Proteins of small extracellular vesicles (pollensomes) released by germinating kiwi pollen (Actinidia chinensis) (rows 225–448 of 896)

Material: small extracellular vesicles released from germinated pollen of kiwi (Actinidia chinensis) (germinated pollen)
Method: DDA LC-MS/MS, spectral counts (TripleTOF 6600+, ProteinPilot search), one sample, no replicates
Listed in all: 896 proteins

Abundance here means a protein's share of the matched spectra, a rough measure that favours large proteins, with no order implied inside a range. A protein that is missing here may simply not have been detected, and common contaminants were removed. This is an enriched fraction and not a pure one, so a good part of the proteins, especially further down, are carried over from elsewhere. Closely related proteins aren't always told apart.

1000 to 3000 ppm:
gene name	name
CEY00_Acc01077	26S proteasome non-ATPase regulatory subunit 4 homolog
CEY00_Acc02685	Actin-depolymerizing factor 7 like
CEY00_Acc02813	Eukaryotic translation initiation factor 2 subunit alpha like
CEY00_Acc02845	26S proteasome non-ATPase regulatory subunit 7 A like
CEY00_Acc03525	fructokinase
CEY00_Acc03540	phosphopyruvate hydratase
CEY00_Acc03700	Clathrin heavy chain like
CEY00_Acc04897	14-3-3-like protein
CEY00_Acc06283	Serine/threonine-protein phosphatase
CEY00_Acc07197	Cellulose synthase-like protein
CEY00_Acc07655	Protein transport Sec1a like
CEY00_Acc07864	Cysteine synthase
CEY00_Acc07936	Mannitol dehydrogenase
CEY00_Acc09768	leucine--tRNA ligase
CEY00_Acc09992	Eukaryotic translation initiation factor 5A
CEY00_Acc10318	Nicotinate phosphoribosyltransferase
CEY00_Acc10519	Protein NETWORKED 2D like
CEY00_Acc10598	26S proteasome non-ATPase regulatory subunit 12 A like
CEY00_Acc10816	Vacuolar proton pump subunit B
CEY00_Acc11132	Coatomer subunit alpha
CEY00_Acc12914	Brefeldin A-inhibited guanine nucleotide-exchange protein like
CEY00_Acc13599	Exopolygalacturonase
CEY00_Acc13604	Fimbrin-5 like
CEY00_Acc14487	galactinol--sucrose galactosyltransferase
CEY00_Acc14731	peptidylprolyl isomerase
CEY00_Acc14783	60S ribosomal protein L10
CEY00_Acc15043	26S proteasome non-ATPase regulatory subunit 2 homolog
CEY00_Acc15261	Sucrose synthase
CEY00_Acc15575	UDP-glucose 4-epimerase
CEY00_Acc16137	Nucleoside diphosphate kinase
CEY00_Acc17058	glutamine--fructose-6-phosphate transaminase (isomerizing)
CEY00_Acc17798	Beta'-coat protein
CEY00_Acc18037	argininosuccinate synthase
CEY00_Acc19034	Diacylglycerol kinase
CEY00_Acc20019	GMP synthase [glutamine-hydrolyzing]
CEY00_Acc20508	WEB family protein
CEY00_Acc21135	DnaJ protein
CEY00_Acc21625	Aconitate hydratase
CEY00_Acc21945	40S ribosomal protein S9-2
CEY00_Acc22084	Proteasome subunit alpha type
CEY00_Acc22283	Profilin
CEY00_Acc22316	RNA helicase
CEY00_Acc22391	Coatomer subunit beta
CEY00_Acc22691	Villin-4 like
CEY00_Acc24115	non-specific serine/threonine protein kinase
CEY00_Acc24285	methionine S-methyltransferase
CEY00_Acc26015	Farnesyl pyrophosphate synthase
CEY00_Acc27108	Galactokinase
CEY00_Acc27750	Eukaryotic translation initiation factor 3 subunit G
CEY00_Acc27974	Calcium-binding protein
CEY00_Acc28808	Spastin like
CEY00_Acc29596	Carbonyl reductase
CEY00_Acc29705	Glyceraldehyde-3-phosphate dehydrogenase
CEY00_Acc30184	Proteasome subunit beta type-4 like
CEY00_Acc30310	Proteasome-associated protein
CEY00_Acc30455	Serine/threonine-protein phosphatase
CEY00_Acc31481	Heparanase-like protein
CEY00_Acc32303	Ras-related protein like
CEY00_Acc32535	Importin-5 like
CEY00_Acc32831	threonine--tRNA ligase
CEY00_Acc33085	Pectinesterase
CEY00_Acc33233	Pectinesterase
SAM2	S-adenosylmethionine synthase 2

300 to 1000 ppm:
gene name	name
CEY00_Acc00383	Desiccation protectant protein like
CEY00_Acc00450	Malate dehydrogenase
CEY00_Acc00967	Xaa-Pro aminopeptidase
CEY00_Acc00999	Late embryogenesis abundant protein like
CEY00_Acc01894	V-type proton ATPase subunit E like
CEY00_Acc01953	Mitogen-activated protein kinase
CEY00_Acc02006	acetyl-CoA C-acyltransferase
CEY00_Acc02178	5-oxoprolinase
CEY00_Acc02483	Protein TPLATE like
CEY00_Acc02510	60S ribosomal protein L7a
CEY00_Acc02922	Protein transport protein SEC23
CEY00_Acc03004	Importin subunit beta-1 like
CEY00_Acc03280	Importin subunit beta-1 like
CEY00_Acc03549	40S ribosomal protein S20-2
CEY00_Acc03635	Methionine--tRNA ligase
CEY00_Acc03724	Eukaryotic translation initiation factor 3 subunit F
CEY00_Acc03851	Nuclear mitotic apparatus protein like
CEY00_Acc03935	Eukaryotic translation initiation factor 3 subunit E
CEY00_Acc04127	Protein transport protein SEC13 B like
CEY00_Acc04363	Acetyl-coenzyme A synthetase
CEY00_Acc04489	Catalase
CEY00_Acc04823	Xylulose kinase
CEY00_Acc05158	Sucrose transport protein
CEY00_Acc05339	UTP--glucose-1-phosphate uridylyltransferase
CEY00_Acc05365	glutamine synthetase
CEY00_Acc05396	Guanosine nucleotide diphosphate dissociation inhibitor
CEY00_Acc05631	Uridine kinase
CEY00_Acc05837	Stress-induced protein
CEY00_Acc05981	Calcium-transporting ATPase
CEY00_Acc07030	1-phosphatidylinositol 4-kinase
CEY00_Acc07045	phenylalanine--tRNA ligase
CEY00_Acc07067	Chaperone protein like
CEY00_Acc07380	Carboxylesterase 13
CEY00_Acc07516	Alpha-L-arabinofuranosidase
CEY00_Acc07790	Uridine 5'-monophosphate synthase
CEY00_Acc08107	Glucan endo-1,3-beta-glucosidase
CEY00_Acc08226	Glycosyltransferase
CEY00_Acc08366	5-methyltetrahydropteroyltriglutamate--homocysteine S-methyltransferase
CEY00_Acc08546	Elongation factor 1-alpha
CEY00_Acc08875	Importin beta-like
CEY00_Acc08963	isoleucine--tRNA ligase
CEY00_Acc08978	DNA/RNA-binding protein Alba-like protein
CEY00_Acc09549	Eukaryotic translation initiation factor 3 subunit D
CEY00_Acc10013	protein-serine/threonine phosphatase
CEY00_Acc10345	Actin cytoskeleton-regulatory complex protein
CEY00_Acc10419	Methyltransferase
CEY00_Acc10549	Ras-related protein RABH1e
CEY00_Acc10553	Asparagine synthetase [glutamine-hydrolyzing]
CEY00_Acc10703	Coatomer subunit like
CEY00_Acc10802	Beta-galactosidase
CEY00_Acc10817	Transportin-1
CEY00_Acc10875	non-specific serine/threonine protein kinase
CEY00_Acc10970	Coatomer subunit delta
CEY00_Acc11091	Serine/threonine-protein phosphatase
CEY00_Acc11579	Serine decarboxylase
CEY00_Acc11640	Eukaryotic peptide chain release factor subunit 1-3 like
CEY00_Acc11782	Polyadenylate-binding protein
CEY00_Acc12150	Rho GTPase-activating protein
CEY00_Acc12186	Annexin
CEY00_Acc12239	Ribonuclease P protein subunit p25-like protein
CEY00_Acc12298	Proteasome subunit beta
CEY00_Acc12346	Eukaryotic translation initiation factor 3 subunit I
CEY00_Acc12557	DNA/RNA-binding protein Alba-like protein
CEY00_Acc13442	monodehydroascorbate reductase (NADH)
CEY00_Acc13483	Protein DJ-1 B like
CEY00_Acc13574	Acetyl-CoA acetyltransferase
CEY00_Acc14099	14-3-3-like protein GF14 iota
CEY00_Acc14196	Carbonic anhydrase
CEY00_Acc14313	Exocyst subunit Exo70 family protein
CEY00_Acc14365	CCT-theta
CEY00_Acc14641	ABC transporter F family member 1 like
CEY00_Acc14912	L-ascorbate peroxidase
CEY00_Acc15057	L-ascorbate oxidase
CEY00_Acc15083	formate--tetrahydrofolate ligase
CEY00_Acc15177	40S ribosomal protein
CEY00_Acc15229	Cullin-1
CEY00_Acc15459	40S ribosomal protein
CEY00_Acc15498	inorganic diphosphatase
CEY00_Acc15668	Puromycin-sensitive aminopeptidase
CEY00_Acc15717	Sugar transport protein
CEY00_Acc15773	FAM10 family protein
CEY00_Acc15916	Alkaline/neutral invertase
CEY00_Acc15938	60S ribosomal protein
CEY00_Acc15960	40S ribosomal protein like
CEY00_Acc15995	LIM domain-containing protein
CEY00_Acc16050	RING-type E3 ubiquitin transferase
CEY00_Acc16474	Tubulin beta chain
CEY00_Acc16780	UDP-glucose 4-epimerase
CEY00_Acc16836	Delta-1-pyrroline-5-carboxylate synthase
CEY00_Acc16859	Mediator of RNA polymerase II transcription subunit 37e
CEY00_Acc16917	Fructose-bisphosphate aldolase
CEY00_Acc17545	Subtilisin-like protease
CEY00_Acc17768	Glutaredoxin-dependent peroxiredoxin
CEY00_Acc17829	GTP-binding nuclear protein
CEY00_Acc17845	N-alpha-acetyltransferase 15, NatA auxiliary subunit like
CEY00_Acc17936	Serine/threonine-protein kinase
CEY00_Acc18107	AP-1 complex subunit mu-2 like
CEY00_Acc18174	Betaine aldehyde dehydrogenase
CEY00_Acc18661	Serine/threonine-protein phosphatase
CEY00_Acc18935	Cysteine protease
CEY00_Acc19136	phosphoenolpyruvate carboxylase
CEY00_Acc19467	60S ribosomal protein L8
CEY00_Acc19720	Pectinesterase
CEY00_Acc20070	6-phosphogluconate dehydrogenase, decarboxylating
CEY00_Acc20118	Luminal-binding protein 5precursor
CEY00_Acc20247	Heat shock protein
CEY00_Acc20387	60S ribosomal protein L13
CEY00_Acc20715	alpha,alpha-trehalose-phosphate synthase (UDP-forming)
CEY00_Acc20792	Obg-like ATPase 1
CEY00_Acc20805	DNA double-strand break repair Rad50 ATPase
CEY00_Acc21317	60S ribosomal protein L18a
CEY00_Acc21488	ATP citrate synthase
CEY00_Acc21514	Ribosomal protein
CEY00_Acc21712	Vesicle-fusing ATPase
CEY00_Acc22068	Elongation factor 1-delta like
CEY00_Acc22227	Serine-threonine kinase receptor-associated protein
CEY00_Acc22250	Heat shock 70 protein
CEY00_Acc22291	Ubiquitin carboxyl-terminal hydrolase
CEY00_Acc22292	Serine/threonine-protein phosphatase 2A 55 kDa regulatory subunit B
CEY00_Acc22397	UDP-4-keto-6-deoxy-D-glucose 3,5-epimerase/UDP-4-keto-L-rhamnose 4-keto-reductase
CEY00_Acc22720	26S proteasome non-ATPase regulatory subunit 13 A like
CEY00_Acc22760	40S ribosomal protein S15
CEY00_Acc23307	asparagine--tRNA ligase
CEY00_Acc23670	COP9 signalosome complex subunit 4
CEY00_Acc24121	Alkaline/neutral invertase
CEY00_Acc24428	Rac-like GTP-binding protein RHO1
CEY00_Acc24552	ATP citrate synthase
CEY00_Acc24621	Diphosphomevalonate decarboxylase
CEY00_Acc24846	60S ribosomal protein L23A
CEY00_Acc24970	glutathione-disulfide reductase
CEY00_Acc25209	40S ribosomal protein like
CEY00_Acc25255	Coatomer subunit epsilon
CEY00_Acc25401	Serine/threonine protein phosphatase 2A regulatory subunit
CEY00_Acc25580	Protein transport protein Sec24-like
CEY00_Acc25741	60S ribosomal protein like
CEY00_Acc26187	60S ribosomal protein
CEY00_Acc26258	Elongation factor
CEY00_Acc26529	tyrosine--tRNA ligase
CEY00_Acc26572	Protein transport protein Sec24-like
CEY00_Acc26583	Actin-interacting protein like
CEY00_Acc26832	Proteasome subunit alpha type
CEY00_Acc26921	Hydroxyphenylpyruvate reductase
CEY00_Acc27472	Malate dehydrogenase
CEY00_Acc27549	ubiquitinyl hydrolase 1
CEY00_Acc27716	Triosephosphate isomerase, cytosolic
CEY00_Acc27821	Clathrin heavy chain like
CEY00_Acc27935	Ribosomal protein L15
CEY00_Acc28594	Eukaryotic translation initiation factor 3 subunit L
CEY00_Acc28951	GTP-binding protein YPTM2
CEY00_Acc29302	UDP-arabinopyranose mutase
CEY00_Acc29555	40S ribosomal protein S12
CEY00_Acc29692	Programmed cell death protein
CEY00_Acc29727	Pectinesterase
CEY00_Acc29893	60S ribosomal protein like
CEY00_Acc30131	Cell division cycle protein like
CEY00_Acc30186	Vicilin-like seed storage protein
CEY00_Acc30377	Dihydroflavonol 4-reductase
CEY00_Acc30583	Glycerol-3-phosphate dehydrogenase
CEY00_Acc32305	40S ribosomal protein S15a
CEY00_Acc32562	Transcription factor Pur-alpha like
CEY00_Acc33220	Actin cytoskeleton-regulatory complex protein